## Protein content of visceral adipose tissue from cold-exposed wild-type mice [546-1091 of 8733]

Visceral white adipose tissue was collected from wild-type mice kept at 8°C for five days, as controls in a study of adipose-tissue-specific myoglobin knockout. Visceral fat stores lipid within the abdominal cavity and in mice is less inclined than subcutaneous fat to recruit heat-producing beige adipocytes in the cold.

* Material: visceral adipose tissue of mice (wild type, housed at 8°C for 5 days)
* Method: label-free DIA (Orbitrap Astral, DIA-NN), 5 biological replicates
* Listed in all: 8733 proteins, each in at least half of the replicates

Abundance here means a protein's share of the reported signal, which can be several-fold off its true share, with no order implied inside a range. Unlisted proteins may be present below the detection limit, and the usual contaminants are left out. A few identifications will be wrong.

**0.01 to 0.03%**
* Aars1
* Abat
* Abcb9
* Abhd12
* Abhd14b
* Abi3
* Acaca
* Acad11
* Acad9
* Acadsb
* Acbd5
* Acly
* Aco1
* Acot9
* Acp1
* Acss2
* Actn1
* Acvr1c
* Acyp2
* Adcy6
* Adh5
* Adhfe1
* Aebp1
* Afg2a
* Agpat3
* Ahcyl1
* Ahcyl2
* Aifm1
* Akr1b8
* Akr1c6
* Akr7a2
* Akt2
* Aldh3a2
* Aldh4a1
* Aldh7a1
* Alyref
* Ano10
* Anp32a
* Anp32b
* Anpep
* Anxa11
* Anxa7
* Ap1b1
* Ap2a1
* Ap2a2
* Ap2s1
* Ap3b1
* Apoh
* Arcn1
* Arhgap25
* Arhgdib
* Arl6ip1
* Arl6ip5
* Arl8a
* Arl8b
* Asph
* Aspn
* Ass1
* Atic
* Atp1a1
* Atp1b3
* Atp2b4
* Atp5if1
* Atp5mg
* Atp5mk
* Atp5pd
* Atp6v1b2
* Atp6v1e1
* Auh
* Bhmt
* Blmh
* Blvra
* Bpgm
* Bzw1
* C4b
* C9
* Ca1
* Ca4
* Camk2d
* Cand1
* Capns1
* Capza1
* Carhsp1
* Cast
* Cav2
* Cbr2
* Cct2
* Cct3
* Cct5
* Cct7
* Cd151
* Cd1d1
* Cd47
* Cd68
* Cd9
* Cdc37
* Cdh13
* Cfb
* Cfd
* Cfh
* Cfl2
* Cisd1
* Ckm
* Clic1
* Clybl
* Col18a1
* Comt
* Copa
* Copb1
* Copb2
* Copg1
* Cops3
* Coro1a
* Coro1b
* Coro1c
* Cox5b
* Cox6b1
* Cox7b
* Cpq
* Cps1
* Cpt1a
* Crat
* Crk
* Csrp1
* Csrp2
* Cstb
* Ctsz
* Cyc1
* Cyp4b1
* Dag1
* Dars1
* Dbt
* Dctn1
* Ddb1
* Ddost
* Ddx1
* Ddx39b
* Ddx3y
* Ddx5
* Dgat1
* Dhrs1
* Dhrs7
* Dhrs7b
* Dhx9
* Dnaja2
* Dnm1l
* Dpep1
* Dpp3
* Dpp4
* Dst
* Dync1i2
* Dynll2
* Eef1b
* Eepd1
* Ehhadh
* Eif2a
* Eif2s1
* Eif2s3x
* Eif3c
* Eif3d
* Eif3i
* Eif3m
* Eif4a2
* Eif4e
* Eif4g1
* Elmo1
* Eml2
* Enpep
* Entpd1
* Entpd2
* Eprs1
* Eps15
* Erap1
* Ergic1
* Ergic3
* Erlin2
* Ermp1
* Erp29
* F2
* Fads3
* Fam3c
* Fbln5
* Fbxo21
* Fbxo4
* Fermt2
* Fermt3
* Fgb
* Fkbp2
* Fkbp3
* Flnb
* Flot1
* Flot2
* Fmo1
* Fmo2
* Fmo5
* Foxred1
* Fscn1
* Gars1
* Gba2
* Gbp2
* Gda
* Get1
* Get3
* Glb1
* Glod4
* Glrx3
* Gmfb
* Gna11
* Gna13
* Gnao1
* Gnaq
* Got2
* Gpihbp1
* Gpnmb
* Gsta4
* Gstk1
* Gsto1
* Gstt1
* Gstt2
* Gyg1
* H1-1
* H2-K1
* H2-Q10
* H2az1/H2az2
* Hacd2
* Hagh
* Hdhd2
* Hdlbp
* Hebp1
* Hexb
* Hibadh
* Hmgb2
* Hnrnpa1
* Hnrnpab
* Hnrnpc
* Hnrnpf
* Hnrnph1
* Hnrnpk
* Hnrnpl
* Hnrnpm
* Hnrnpul2
* Hook3
* Hrg
* Hsd11b1
* Hsdl2
* Hspa12b
* Hspa1l
* Hspa2
* Hspa4
* Hspe1
* Hyou1
* Iah1
* Iars2
* Igkv6-17
* Impa1
* Inhca
* Ipo9
* Itga1
* Itga6
* Itih4
* Itih5
* Jak1
* Kctd12
* Kdm1a
* Kpnb1
* Lamp2
* Lars2
* Lasp1
* Ldhb
* Letm1
* Lims1
* Lipa
* Lman1
* Lmnb1
* Lpcat3
* Lpgat1
* Lpin1
* Lpp
* Lrp1
* Lrpap1
* Lrrc57
* Lta4h
* Lypla1
* M6pr
* Macroh2a2
* Maoa
* Map1lc3a
* Map4
* Mapk1
* Mapk3
* Mapre1
* Mat2a
* Mccc2
* Mecr
* Mesd
* Metap1
* Mfge8
* Mgst3
* Mlec
* Mmd
* Mmut
* Mpc2
* Mpdu1
* Mrc1
* Msra
* Mtap
* Mtch2
* Mtr
* Mvp
* Myadm
* Myl12b
* Mylk
* Naa15
* Nagk
* Nampt
* Nap1l1
* Nap1l4
* Nars1
* Naxe
* Ndel1
* Ndufa10
* Ndufa12
* Ndufa2
* Ndufa6
* Ndufa8
* Ndufb10
* Ndufb6
* Ndufc2
* Ndufs2
* Ndufs3
* Ndufs4
* Ndufs7
* Ndufv1
* Niban2
* Nmt1
* Nnmt
* Npc2
* Npepps
* Npm1
* Npr3
* Nsf
* Oat
* Ogn
* Ola1
* Orm1
* Osbpl1a
* Otub1
* Oxsr1
* P01631 Ig kappa chain V-II region 26-10
* P04941 Ig kappa chain V-VI region NQ2-48.2.2
* P06330 Ig heavy chain V region AC38 205.12
* Pa2g4
* Pabpc1
* Pafah1b1
* Pakap
* Palmd
* Parva
* Pcbp1
* Pdcd6
* Pdcd6ip
* Pebp1
* Pex1
* Pfkl
* Pfkp
* Pi4ka
* Pitpna
* Plaat3
* Plec
* Plod1
* Pls3
* Pltp
* Pmpca
* Pon2
* Postn
* Ppl
* Ppp1ca
* Ppp2ca
* Ppp2r5a
* Ppt1
* Prdx3
* Prkcsh
* Prodh
* Prxl2b
* Psma2
* Psma3
* Psmb3
* Psmb5
* Psmb6
* Psmb7
* Psmc1
* Psmc2
* Psmc3
* Psmc4
* Psmc5
* Psmd1
* Psmd11
* Psmd12
* Psmd13
* Psmd2
* Psmd3
* Psmd5
* Psmd6
* Psme1
* Ptbp1
* Ptgr1
* Ptgr2
* Ptpn11
* Ptpn6
* Pura
* QNG1
* Rab12
* Rab13
* Rab18
* Rab22a
* Rab3d
* Ranbp2
* Rap1a
* Rasip1
* Rbm3
* Rdx
* Retn
* Rheb
* Rnpep
* Rnps1
* Rock2
* Rpl14
* Rpl17
* Rpl18
* Rpl22
* Rpl23
* Rpl23a
* Rpl27a
* Rpl28
* Rpl30
* Rpl35a
* Rpl4
* Rpl6
* Rpl7a
* Rpn2
* Rps11
* Rps12
* Rps15a
* Rps27
* Rps28
* Rps6ka3
* Rps7
* Rps8
* Rps9
* Rras2
* Rrbp1
* Rtcb
* Samm50
* Sar1a
* Sars1
* Sbds
* Sdhc
* Sec11a
* Sec22b
* Sec23ip
* Sec31a
* Sec61a1
* Sec61b
* Selenbp1
* Septin11
* Serpinf1
* Serpinf2
* Sfpq
* Sfxn1
* Sgcd
* Sgpl1
* Sh3bgrl3
* Sh3gl1
* Sh3glb1
* Sh3glb2
* Sigmar1
* Slc25a11
* Slc3a2
* Slc4a1
* Smad2
* Snd1
* Snrpd3
* Sntb1
* Snx12
* Snx2
* Snx5
* Sod2
* Sos1
* Sptb
* Sri
* Srsf2
* Srsf6
* Ssr4
* Stom
* Stt3a
* Stx12
* Stx2
* Stxbp2
* Sult1a1
* Syncrip
* Tagln
* Tbc1d9b
* Tbrg4
* Tcp1
* Tmed2
* Tmed9
* Tmpo
* Tppp3
* Tpt1
* Trap1
* Trarg1
* Tsnax
* Ttc7b
* Twf1
* Txn
* Txnl1
* Ube2n
* Ubr4
* Uggt1
* Ugp2
* Ugt1a7
* Uqcr10
* Uqcrb
* Uso1
* Usp14
* Usp5
* Vamp3
* Vav3
* Vdac3
* Vps26a
* Vps29
* Vps33b
* Vps53
* Vwa5a
* Vwf
* Wars1
* Wasf2
* Ywhah

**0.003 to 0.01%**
* Atp6v1d
* Coasy
* Cpne3
* Eif3b
* Gdi1
* Krt19
* Myo18a
* Psmb2
* Psmd14